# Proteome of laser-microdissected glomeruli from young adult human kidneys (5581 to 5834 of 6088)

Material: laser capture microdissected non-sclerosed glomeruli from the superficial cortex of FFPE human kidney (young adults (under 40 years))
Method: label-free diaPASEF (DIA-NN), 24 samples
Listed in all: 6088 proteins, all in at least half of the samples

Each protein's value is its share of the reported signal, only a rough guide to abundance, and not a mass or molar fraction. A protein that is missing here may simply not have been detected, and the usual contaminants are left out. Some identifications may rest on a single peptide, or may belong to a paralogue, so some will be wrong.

rank,symbol,share (ppm)
5581,DPY19L1,7.4
5582,TSC22D2,7.4
5583,ZCCHC8,7.4
5584,FOLR2,7.4
5585,DDX41,7.4
5586,TMEM65,7.4
5587,A2ML1,7.4
5588,MMGT1,7.4
5589,KIAA0319L,7.4
5590,FRMD3,7.4
5591,ARID2,7.4
5592,NSMCE3,7.4
5593,MRPL20,7.4
5594,ZNRF2,7.4
5595,NEDD1,7.3
5596,ARHGAP42,7.3
5597,MOSPD2,7.3
5598,SCGB1A1,7.3
5599,TPCN1,7.3
5600,ATP13A3,7.3
5601,FCGR3A,7.3
5602,GPN1,7.3
5603,ETS1,7.3
5604,AP5M1,7.3
5605,ANAPC2,7.3
5606,MTIF3,7.3
5607,ATRX,7.3
5608,PDE8A,7.3
5609,KBTBD2,7.2
5610,TNFSF10,7.2
5611,RPAP3,7.2
5612,CHUK,7.2
5613,CKMT2,7.2
5614,INTS5,7.2
5615,PTK2B,7.2
5616,GATA3,7.2
5617,DMXL2,7.2
5618,ANKRD13D,7.2
5619,ERCC5,7.2
5620,C1orf174,7.2
5621,TUB,7.2
5622,ADA,7.2
5623,TCAF2,7.2
5624,ARHGAP6,7.1
5625,PGK2,7.1
5626,FMO5,7.1
5627,BMS1,7.1
5628,TSPAN14,7.1
5629,PLEKHG1,7.1
5630,MARS2,7.1
5631,SGTB,7.1
5632,GRSF1,7.1
5633,TRIM27,7
5634,NOC2L,7
5635,PPIC,7
5636,SLC26A1,7
5637,MSTO1,7
5638,SLC38A10,7
5639,IMP3,7
5640,TOX4,6.9
5641,C8orf33,6.9
5642,ABCB6,6.9
5643,SLC16A7,6.9
5644,RNF7,6.9
5645,HIRIP3,6.9
5646,MYO1G,6.9
5647,FOXJ2,6.9
5648,WIPI1,6.9
5649,PLEKHM2,6.9
5650,SUDS3,6.8
5651,SLC25A21,6.8
5652,HEATR5B,6.8
5653,HSBP1,6.8
5654,FMO3,6.8
5655,AIFM2,6.8
5656,ROBO4,6.8
5657,NUDT10,6.7
5658,KCP,6.7
5659,ARSL,6.7
5660,RDH10,6.7
5661,SMG8,6.7
5662,ANAPC7,6.7
5663,COLEC11,6.7
5664,PMM1,6.7
5665,HLA-DMB,6.7
5666,LTBP2,6.7
5667,GATC,6.7
5668,AKR1C2,6.7
5669,TMCO3,6.7
5670,CD82,6.7
5671,BMP2K,6.6
5672,CHURC1,6.6
5673,RNF2,6.6
5674,SERPINA10,6.6
5675,PYCR2,6.6
5676,NFXL1,6.6
5677,TPD52L1,6.6
5678,CASC3,6.6
5679,CMC2,6.6
5680,SLC20A2,6.6
5681,APOBEC3F,6.6
5682,GATB,6.6
5683,ARL6,6.6
5684,GID8,6.6
5685,IRS2,6.6
5686,NMRK1,6.6
5687,COBL,6.6
5688,KDM8,6.6
5689,KRIT1,6.5
5690,CRYBG3,6.5
5691,GNA12,6.5
5692,HDAC3,6.5
5693,OLFM4,6.5
5694,GYPC,6.5
5695,KIDINS220,6.5
5696,GUF1,6.5
5697,MDC1,6.5
5698,GPAT3,6.5
5699,CDA,6.5
5700,FAAH,6.5
5701,PLA2G4A,6.4
5702,USF1,6.4
5703,PTS,6.4
5704,MECOM,6.4
5705,LPL,6.4
5706,THOC5,6.4
5707,INTS3,6.4
5708,C19orf12,6.4
5709,DOK2,6.4
5710,THOC3,6.4
5711,SMIM1,6.3
5712,CAMK1D,6.3
5713,CYB561D2,6.3
5714,TDP2,6.3
5715,TMEM231,6.3
5716,MT-ND1,6.3
5717,SYK,6.3
5718,CYGB,6.3
5719,CLDN2,6.3
5720,SLC35A2,6.3
5721,DNAJB14,6.2
5722,MMP14,6.2
5723,VARS2,6.2
5724,POP4,6.2
5725,MAP3K11,6.2
5726,C2orf49,6.2
5727,ACP3,6.2
5728,BAG4,6.2
5729,B3GLCT,6.2
5730,TSPAN1,6.2
5731,TATDN3,6.2
5732,ACTR8,6.1
5733,ORMDL3,6.1
5734,PRPF39,6.1
5735,CALML4,6.1
5736,KLHL9,6.1
5737,SDAD1,6.1
5738,SCAF1,6.1
5739,WLS,6.1
5740,IPO11,6.1
5741,FAM177A1,6.1
5742,CCNL1,6.1
5743,TAF8,6.1
5744,CLN6,6.1
5745,SEPTIN6,6.1
5746,MPP7,6
5747,PARP12,6
5748,LDB3,6
5749,TSPAN6,6
5750,AP1G2,6
5751,IGKV1-16,6
5752,PI4KB,6
5753,C7orf25,6
5754,RASAL1,6
5755,BTAF1,6
5756,NCF2,6
5757,TNFSF13,6
5758,LETMD1,5.9
5759,POU2F1,5.9
5760,RAB20,5.9
5761,PARL,5.9
5762,NOS1AP,5.9
5763,LUC7L,5.9
5764,ELP6,5.9
5765,ELN,5.9
5766,ACP6,5.9
5767,ATP6AP2,5.9
5768,PPIL2,5.9
5769,SFXN4,5.9
5770,FIG4,5.8
5771,DENND6A,5.8
5772,LYVE1,5.8
5773,GFER,5.8
5774,FEN1,5.8
5775,STAG2,5.8
5776,SLIT3,5.8
5777,ATF7,5.8
5778,DNAJC25,5.8
5779,POP7,5.8
5780,RFTN2,5.8
5781,EHBP1,5.8
5782,MSH6,5.8
5783,LSM12,5.8
5784,TAF4,5.7
5785,GMEB1,5.7
5786,GFM2,5.7
5787,UXT,5.7
5788,ARMH4,5.7
5789,MBP,5.6
5790,SIPA1L2,5.6
5791,ZNF384,5.6
5792,ZBTB4,5.6
5793,PDE1B,5.6
5794,EHMT1,5.6
5795,UBE2E2,5.6
5796,TRIM33,5.6
5797,RANBP6,5.5
5798,RAB28,5.5
5799,CTSF,5.5
5800,IYD,5.5
5801,TSPAN15,5.5
5802,ADCY6,5.5
5803,NT5C3A,5.5
5804,MRPL33,5.5
5805,TSC1,5.5
5806,SENP3,5.5
5807,PWP2,5.5
5808,NCF1B,5.5
5809,ENPP2,5.4
5810,CEP250,5.4
5811,HSD17B14,5.4
5812,GPN2,5.4
5813,DVL2,5.4
5814,HMGCS1,5.4
5815,SH3BP1,5.4
5816,CENPB,5.4
5817,PTX3,5.4
5818,GAN,5.3
5819,SMOC1,5.3
5820,RCN3,5.3
5821,UBQLN4,5.3
5822,GNPTG,5.3
5823,GRK3,5.3
5824,PPIE,5.3
5825,HAUS6,5.3
5826,RETREG2,5.3
5827,ALG9,5.3
5828,GTPBP6,5.3
5829,TSPAN8,5.3
5830,DYNLT1,5.2
5831,RGS3,5.2
5832,RB1,5.2
5833,PROZ,5.2
5834,SELENOI,5.2